## Homo sapiens ELAC2 Zinc phosphodiesterase ELAC protein 2 (entries 1 to 273 of 821)

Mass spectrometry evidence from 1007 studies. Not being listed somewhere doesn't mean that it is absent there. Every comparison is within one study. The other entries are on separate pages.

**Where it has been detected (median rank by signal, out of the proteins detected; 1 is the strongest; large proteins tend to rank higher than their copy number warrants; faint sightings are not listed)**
  cultured breast cell line; rank 320 of 6900 (1 study)
  RC-K8 cells; rank 500 of 7800 (1 study)
  A549 cells (Homo sapiens with Human adenovirus C serotype 5); rank 460 of 5600 (1 study)
  fibroblasts (Homo sapiens with Human betaherpesvirus 5); rank 520 of 6900 (1 study)
  skeletal muscle myotubes; rank 440 of 3600 (1 study)
  OCI-Ly1 cells; rank 670 of 7900 (1 study)
  Patu-T cells; rank 390 of 2800 (1 study)
  GSC456 glioblastoma stem cells; rank 650 of 7000 (1 study)
  C-28/I2 cells; rank 510 of 3800 (1 study)
  T2 cells; rank 580 of 4700 (1 study)
  Flp-In T-REx 293 cells; rank 770 of 8300 (1 study)
  bladder cancer cell lines; rank 590 of 4900 (1 study)
  293T cells (Homo sapiens with Severe acute respiratory syndrome coronavirus 2); rank 740 of 7600 (1 study)
  A549 cells (Homo sapiens with Simian adenovirus Y25 with Severe acute respiratory syndrome coronavirus 2); rank 700 of 6400 (1 study)
  SNU-C5 cells (Homo sapiens with Escherichia coli); rank 840 of 9100 (1 study)
  JJN-3 cells; rank 840 of 8400 (1 study)
  SaOS-2 cells; rank 760 of 7000 (1 study)
  TEX cells; rank 790 of 6800 (1 study)
  SNU-C5 cells; rank 870 of 8000 (1 study)
  WM-266-4 cells; rank 500 of 2500 (1 study)
  SCaBER cells; rank 750 of 5400 (1 study)
  cervical squamous cell carcinoma cells; rank 830 of 6300 (1 study)
  HUVEC-CS cells; rank 810 of 5900 (1 study)
  MDA-MB-231-LM2 cells; rank 790 of 5600 (1 study)
  KBM-7 cells; rank 930 of 7500 (1 study)
  Hep3B2.1-7 cells; rank 870 of 6600 (1 study)
  mammary epithelial and breast cancer cell lines; rank 700 of 4300 (1 study)
  KYSE-270 cells; rank 980 of 8300 (1 study)
  NCI-H23 cells; rank 790 of 5400 (2 studies, 400 to 1200)
  RS4;11 cells; rank 850 of 5800 (1 study)
  A549 cells (Homo sapiens with Influenza B virus); rank 820 of 5300 (1 study)
  ovarian clear cell carcinoma cells; rank 880 of 6100 (1 study)
  HCCLM3 cells; rank 860 of 5800 (1 study)
  lymphoma cell lines; rank 1100 of 9100 (1 study)
  LM2 cells; rank 970 of 7400 (1 study)
  HEK293T cells (Homo sapiens with Severe acute respiratory syndrome coronavirus 2); rank 820 of 5200 (1 study)
  embryoid bodies; rank 980 of 7200 (1 study)
  LS180 cells; rank 1200 of 11000 (1 study)
  SCC13 cells; rank 760 of 4400 (1 study)
  SU.86.86 cells; rank 1000 of 7900 (1 study)
  293T cells; rank 850 of 5400 (2 studies, 780 to 930)
  vertebra bone marrow; rank 880 of 5400 (1 study)
  fibroblasts (Homo sapiens with Murine respirovirus); rank 1000 of 7300 (1 study)
  iPSC-derived midbrain progenitor cells; rank 990 of 6700 (1 study)
  MEL202 R625G-DEG cells; rank 1100 of 7900 (1 study)
  cultured cancer cells; rank 1100 of 8300 (1 study)
  HaCaT cells (Homo sapiens with Human alphaherpesvirus 1); rank 940 of 5800 (1 study)
  HT-29 cells; rank 1100 of 7500 (5 studies, 760 to 2200)
  trophectoderm-like cells; rank 1200 of 8600 (1 study)
  naive pluripotent stem cells; rank 820 of 4300 (1 study)
  GP2d cells; rank 990 of 6200 (1 study)
  HCC827 cells; rank 850 of 4500 (2 studies, 620 to 1100)
  HEK293 cells; rank 980 of 5900 (49 studies, middle half 780 to 1400)
  renal proximal tubular epithelial cells (Homo sapiens with BK polyomavirus); rank 1100 of 7500 (1 study)
  MCF7 and T47D cells; rank 1100 of 7400 (1 study)
  SW480 cells; rank 1100 of 6700 (8 studies, middle half 940 to 1500)
  Ewing sarcoma xenograft tumors (Homo sapiens with Mus musculus); rank 970 of 5600 (1 study)
  LS174T cells; rank 900 of 4700 (2 studies, 760 to 1000)
  renal proximal tubular epithelial cells; rank 1100 of 7500 (1 study)
  HFFF2 cells (Homo sapiens with Human betaherpesvirus 5); rank 1100 of 6800 (1 study)
  T-REx-293 cells; rank 1100 of 7100 (2 studies, 890 to 1300)
  SW480 and SW620 cells; rank 800 of 3700 (1 study)
  RD cells; rank 1200 of 7700 (2 studies, 960 to 1400)
  NB1 cells; rank 1200 of 8300 (2 studies, 780 to 1600)
  HCT116 cells; rank 940 of 5100 (34 studies, middle half 720 to 1200)
  myocardium; rank 1000 of 6000 (1 study)
  NCH82 cells; rank 680 of 2600 (1 study)
  HEK293 Flp-In cells; rank 1200 of 8400 (1 study)
  HEK293T cells; rank 950 of 4900 (49 studies, middle half 820 to 1100)
  H460 cells; rank 940 of 4800 (2 studies, 750 to 1100)
  SET-2 cells; rank 1000 of 5900 (1 study)
  MO3.13 cells; rank 560 of 1700 (3 studies, 560 to 1000)
  SF188 cells; rank 720 of 2800 (1 study)
  SW620 cells; rank 1100 of 6500 (5 studies, 810 to 2300)
  Flp-In 293 cells; rank 1200 of 7700 (1 study)
  RKO cells; rank 1000 of 5200 (9 studies, middle half 780 to 1200)
  D283 Med cells; rank 1400 of 9600 (1 study)
  HFFF-TERT fibroblasts (Homo sapiens with Human betaherpesvirus 5); rank 1200 of 7000 (2 studies, 990 to 1300)
  Huh7 cells (Homo sapiens with Severe acute respiratory syndrome coronavirus 2); rank 1100 of 5900 (2 studies, 780 to 1400)
  LUHMES cells; rank 970 of 4700 (2 studies, 800 to 1100)
  pelvis bone marrow; rank 1000 of 5500 (1 study)
  NCI-H929 cells; rank 1300 of 8500 (1 study)
  UT-7 cells; rank 1100 of 5900 (1 study)
  MOLT-4 cells; rank 1100 of 5600 (2 studies, 920 to 1200)
  RH36 cells; rank 930 of 4300 (1 study)
  IGROV1 cells; rank 1000 of 5200 (1 study)
  SK-N-BE(2) cells (Homo sapiens with Human alphaherpesvirus 3); rank 1100 of 5600 (1 study)
  Panc-1 cells; rank 1200 of 6600 (5 studies, 610 to 1800)
  HEK293A cells; rank 950 of 4400 (1 study)
  A-498 cells; rank 1100 of 5300 (2 studies, 980 to 1100)
  1BR3-hTERT cells; rank 1300 of 7400 (1 study)
  NCM460 cells; rank 540 of 1300 (1 study)
  SNU-423 cells; rank 1200 of 6600 (1 study)
  Huh1 cells; rank 1100 of 5900 (2 studies, 940 to 1300)
  AsPC-1 cells; rank 1100 of 5300 (2 studies, 990 to 1200)
  colon cancer cells; rank 1200 of 6100 (1 study)
  A549 cells (Homo sapiens with Influenza A virus); rank 1200 of 7100 (4 studies, 790 to 1800)
  LP-1 cells; rank 1300 of 8100 (1 study)
  SD-1 cells; rank 1100 of 5700 (1 study)
  glioma stem cells; rank 1300 of 7000 (3 studies, 1100 to 2200)
  U251 cells; rank 1100 of 5400 (3 studies, 1100 to 2000)
  SIG-M5 cells; rank 1200 of 5800 (1 study)
  OVCAR-8 cells; rank 1200 of 6300 (2 studies, 920 to 1500)
  Huh7 cells; rank 1300 of 7200 (11 studies, middle half 1100 to 1900)
  osteosarcoma cells; rank 1300 of 7100 (1 study)
  OPM-2 cells; rank 1400 of 8100 (1 study)
  H1299 cells; rank 1300 of 7300 (3 studies, 1300 to 1700)
  stem cell-derived cerebral organoids; rank 1200 of 5600 (1 study)
  LNCaP AI cells; rank 1300 of 6700 (1 study)
  MIA PaCa-2 cells; rank 1200 of 5600 (10 studies, middle half 900 to 1500)
  Jurkat cells; rank 1300 of 6300 (16 studies, middle half 990 to 1700)
  pancreatic stellate cells; rank 1000 of 4200 (1 study)
  umbilical vein endothelial cells; rank 1200 of 5900 (3 studies, 340 to 3100)
  CD34+ hematopoietic stem/progenitor cells; rank 1400 of 7000 (1 study)
  Huh-7 Lunet cells; rank 850 of 2700 (1 study)
  ES-2 cells; rank 1100 of 4800 (1 study)
  DU145 cells; rank 1300 of 6200 (2 studies, 930 to 1700)
  PC-3 and PC-3M cells; rank 840 of 2600 (1 study)
  UM-UC-3 cells; rank 1200 of 5200 (1 study)
  ACHN cells; rank 970 of 3400 (1 study)
  KM12 cells; rank 1200 of 5500 (2 studies, 1100 to 1300)
  lymphoblastoid cells; rank 1000 of 3600 (2 studies, 990 to 1000)
  OCI-AML5 cells; rank 1300 of 5900 (1 study)
  Huh7 cells (Homo sapiens with MERS coronavirus); rank 1400 of 6900 (1 study)
  H9 embryonic stem cells; rank 1100 of 4600 (1 study)
  LM3 cells; rank 1200 of 5300 (1 study)
  HFFF-TERT fibroblasts (Homo sapiens with human cytomegalovirus); rank 1300 of 5800 (1 study)
  HCT-15 cells; rank 1200 of 5400 (1 study)
  SW48 cells; rank 990 of 3400 (1 study)
  skull bone marrow; rank 1100 of 4300 (1 study)
  A549 cells; rank 1400 of 6300 (26 studies, middle half 1100 to 1600)
  BT-549 cells; rank 1300 of 5900 (4 studies, 1100 to 1600)
  2102Ep cells; rank 970 of 3200 (1 study)
  urothelial cells (Homo sapiens with BK polyomavirus); rank 1500 of 7500 (1 study)
  HEL92.1.7 cells; rank 1300 of 5800 (1 study)
  HPAC cells; rank 1400 of 6100 (1 study)
  brain endothelial cells; rank 1600 of 8500 (1 study)
  NB4 cells; rank 1200 of 4900 (2 studies, 1000 to 1400)
  Hs 578T cells; rank 1300 of 5600 (2 studies, 760 to 1900)
  T24 cells; rank 1400 of 6400 (2 studies, 930 to 1900)
  T-ALL cells; rank 1200 of 4800 (2 studies, 1000 to 1400)
  NT2-D1 cells; rank 1200 of 4800 (1 study)
  SK-MEL-28 cells; rank 1500 of 7000 (2 studies, 1100 to 1900)
  MEG-01 cells; rank 1500 of 7300 (2 studies, 1200 to 1800)
  A549-hACE2 cells; rank 1500 of 6700 (1 study)
  A549-hACE2 cells (Homo sapiens with Severe acute respiratory syndrome coronavirus 2); rank 1500 of 6700 (1 study)
  KMS-34 cells; rank 1200 of 4700 (1 study)
  induced pluripotent stem cells; rank 1500 of 7000 (20 studies, middle half 1200 to 1700)
  OECM-1 cells; rank 1500 of 6700 (1 study)
  HAP1 cells; rank 1500 of 7000 (12 studies, middle half 1300 to 1500)
  MCF-7 cells; rank 1200 of 4600 (31 studies, middle half 1100 to 1800)
  embryonic stem cells; rank 1500 of 7100 (6 studies, 900 to 3300)
  NIH:OVCAR-3 cells; rank 1300 of 4900 (1 study)
  fibroblasts (Homo sapiens with human cytomegalovirus); rank 1500 of 6600 (1 study)
  U1 cells (Homo sapiens with Human immunodeficiency virus 1); rank 1400 of 6400 (1 study)
  A673 cells; rank 1400 of 5900 (2 studies, 1000 to 1800)
  urothelial cells; rank 1600 of 7500 (1 study)
  DLD-1 cells; rank 1100 of 3800 (9 studies, middle half 990 to 1400)
  A375 cells; rank 1400 of 5800 (13 studies, middle half 1100 to 1700)
  HFFF-TERT fibroblasts; rank 1500 of 6900 (2 studies, 1400 to 1600)
  kidney endothelial cells; rank 1700 of 8500 (1 study)
  HaCaT cells; rank 1300 of 4900 (6 studies, 960 to 1700)
  THP-1 cells (Homo sapiens with Semliki Forest virus); rank 1300 of 4900 (1 study)
  H1792 cells; rank 990 of 2900 (1 study)
  Expi293F cells; rank 1100 of 3400 (1 study)
  HPB-ALL cells; rank 1000 of 3200 (1 study)
  MFM223 and MDA-MB-231 cells; rank 1500 of 6900 (1 study)
  prostate tumor orthograft (Homo sapiens with Mus musculus); rank 1000 of 3000 (1 study)
  KM12L4a cells; rank 1400 of 5600 (1 study)
  EA.hy926 cells; rank 1700 of 7900 (2 studies, 1500 to 1800)
  HFFF-TERT fibroblasts (Homo sapiens with Vaccinia virus); rank 1600 of 6900 (2 studies, 1400 to 1700)
  N/TERT keratinocytes; rank 1300 of 4700 (1 study)
  QBI-293 cells; rank 1600 of 7000 (1 study)
  B-ALL cells; rank 810 of 1800 (1 study)
  SU-DIPGXIII cells; rank 970 of 2600 (1 study)
  EOL-1 cells; rank 1500 of 5900 (1 study)
  CCRF-CEM cells; rank 1200 of 3600 (1 study)
  triple-negative breast cancer cells; rank 920 of 2300 (1 study)
  SUP-T1 cells; rank 1100 of 3100 (1 study)
  WPMY-1 cells; rank 1100 of 3100 (1 study)
  SUM159PT cells; rank 1500 of 5600 (5 studies, 1100 to 2300)
  HBEC3-KT cells; rank 1300 of 4600 (1 study)
  MM.1S cells; rank 1500 of 5600 (8 studies, middle half 1100 to 1600)
  P12-ICHIKAWA cells; rank 1100 of 3300 (1 study)
  OVCAR-3 cells; rank 1800 of 8700 (2 studies, 1200 to 2400)
  OCI-AML3 cells; rank 1300 of 4300 (3 studies, 1200 to 1800)
  MDA-MB-231 cells; rank 1300 of 4700 (35 studies, middle half 1100 to 1900)
  hTERT RPE-1 cells; rank 1700 of 7100 (3 studies, 1200 to 2600)
  143B cells; rank 1300 of 4500 (1 study)
  RPMI-8226 cells; rank 1600 of 6200 (2 studies, 1300 to 1800)
  NCI-H1975 cells; rank 1500 of 5500 (2 studies, 1000 to 1900)
  A2780 cells; rank 1500 of 6100 (4 studies, 680 to 1800)
  OCI cells; rank 1100 of 2900 (1 study)
  MDA-MB-468 cells; rank 1500 of 5600 (5 studies, 1100 to 1900)
  neural progenitor cells; rank 1600 of 6500 (4 studies, 460 to 2600)
  glioblastoma cells; rank 1600 of 6400 (5 studies, 1100 to 4000)
  AML cells; rank 1500 of 6000 (3 studies, 1500 to 3600)
  cancer cell lines; rank 1700 of 6900 (2 studies, 1600 to 1700)
  COR-L24 cells; rank 1800 of 8500 (1 study)
  DAOY cells; rank 1500 of 5900 (2 studies, 630 to 2400)
  iPS cells; rank 1200 of 3800 (4 studies, 1100 to 1400)
  K562 cells; rank 1600 of 6000 (20 studies, middle half 1300 to 1800)
  A549 cells (Homo sapiens with Severe acute respiratory syndrome coronavirus 2); rank 1300 of 4100 (4 studies, 870 to 2100)
  TT cells; rank 1800 of 8100 (1 study)
  PEER cells; rank 1200 of 3400 (1 study)
  ventricular zone; rank 1000 of 2600 (1 study)
  CHME3 cells; rank 1200 of 3800 (1 study)
  A549-ACE2 cells (Homo sapiens with Severe acute respiratory syndrome-related coronavirus); rank 1500 of 5700 (1 study)
  pluripotent stem cells; rank 1500 of 5600 (1 study)
  Ishikawa cells; rank 1500 of 5400 (2 studies, 1300 to 1600)
  CaOV3 cells; rank 1400 of 5000 (1 study)
  MKL-1 cells (Homo sapiens with Merkel cell polyomavirus); rank 1300 of 3900 (1 study)
  KARPAS-45 cells; rank 1200 of 3400 (1 study)
  A549-ACE2 cells; rank 1500 of 5700 (3 studies, 770 to 1600)
  lung endothelial cells; rank 1900 of 8500 (1 study)
  MOLT-16 cells; rank 1200 of 3400 (1 study)
  pelvis; rank 1500 of 5400 (1 study)
  JSQ-3 cells; rank 1200 of 3300 (1 study)
  NCI-H1568 cells; rank 1700 of 7200 (1 study)
  OV81.2 cells; rank 1700 of 7200 (1 study)
  U937 cells; rank 1500 of 5400 (6 studies, 650 to 2500)
  A549-ACE2 cells (Homo sapiens with Severe acute respiratory syndrome coronavirus 2); rank 1600 of 5700 (3 studies, 750 to 1800)
  imBMEP-A cells; rank 1200 of 3500 (1 study)
  SUIT-2.028 cells; rank 870 of 1700 (1 study)
  LNCaP cells; rank 1600 of 6100 (6 studies, 1500 to 2900)
  Kasumi-1 cells; rank 1400 of 4500 (3 studies, 1200 to 1700)
  MDA-MB-435 cells; rank 940 of 2000 (1 study)
  HT-1080 cells; rank 1500 of 5000 (5 studies, 1100 to 2100)
  A1847 cells; rank 1400 of 4400 (1 study)
  Huh7 xenograft tumor (Homo sapiens with Mus musculus); rank 1400 of 4400 (1 study)
  VM-Cub-1 cells; rank 1000 of 2400 (1 study)
  MOLM-13 cells; rank 1500 of 4800 (4 studies, 860 to 1600)
  RPE1 cells; rank 1400 of 4600 (3 studies, 1200 to 1900)
  low-grade serous ovarian cancer cells; rank 1200 of 3400 (1 study)
  MM6 cells; rank 1600 of 5900 (1 study)
  MCF10A cells; rank 1600 of 5600 (9 studies, middle half 1200 to 1900)
  1321N1 cells; rank 2200 of 11000 (1 study)
  EGI-1 cells; rank 1600 of 5800 (1 study)
  PeTa cells; rank 1300 of 3700 (1 study)
  Ramos cells; rank 1400 of 4500 (5 studies, 810 to 2200)
  PNT1A cells; rank 1500 of 5300 (1 study)
  SW1463 cells; rank 2000 of 8600 (1 study)
  PL-21 cells; rank 1600 of 5700 (1 study)
  giant cell tumor of bone cells; rank 1800 of 7000 (1 study)
  Caco-2 cells; rank 1500 of 5200 (5 studies, 1400 to 3000)
  prostate cancer cells; rank 2000 of 8400 (2 studies, 1900 to 2000)
  Ewing sarcoma cells; rank 1800 of 7300 (1 study)
  U-87 MG cells; rank 1800 of 7400 (3 studies, 1600 to 2100)
  H1975 cells; rank 1200 of 3000 (1 study)
  tumor pericytes; rank 1600 of 5600 (1 study)
  JHOC-5 cells; rank 1800 of 6900 (2 studies, 1400 to 2100)
  22Rv1 cells; rank 1600 of 5200 (7 studies, 1000 to 2200)
  stem cell-derived islets; rank 1500 of 4700 (1 study)
  WM239A cells; rank 1800 of 7200 (1 study)
  kidney organoids; rank 1300 of 3500 (1 study)
  ML-2 cells; rank 1700 of 5800 (1 study)
  ECRF24 cells; rank 1300 of 3300 (1 study)
  AC16 cells; rank 1800 of 6500 (2 studies, 1700 to 1800)
  cardiac endothelial cells; rank 2000 of 8400 (1 study)
  SW1990 cells; rank 1800 of 7000 (1 study)
  WaGa cells (Homo sapiens with Merkel cell polyomavirus); rank 1400 of 4200 (1 study)
  PLB-985 cells; rank 1700 of 5900 (1 study)
  UPMD2 cells; rank 1200 of 3200 (1 study)
  Caki-2 cells; rank 1300 of 3300 (1 study)
  BJ-5ta cells; rank 1800 of 6400 (1 study)
  MelJuSo cells; rank 1600 of 5000 (2 studies, 1300 to 1800)
  SiHa cells (Homo sapiens with Human papillomavirus type 16); rank 1400 of 3900 (1 study)
  LOUCY cells; rank 1300 of 3600 (1 study)
  chronic lymphocytic leukemia cells; rank 1400 of 4000 (2 studies, 560 to 2300)
  Caco-2 cells (Homo sapiens with Severe acute respiratory syndrome coronavirus 2); rank 1600 of 5100 (4 studies, 1500 to 1700)
  HL-60 cells; rank 1500 of 4600 (6 studies, 990 to 3100)
  HSMM-C3 cells; rank 1400 of 4100 (1 study)
  LS1034 cells; rank 2000 of 7900 (1 study)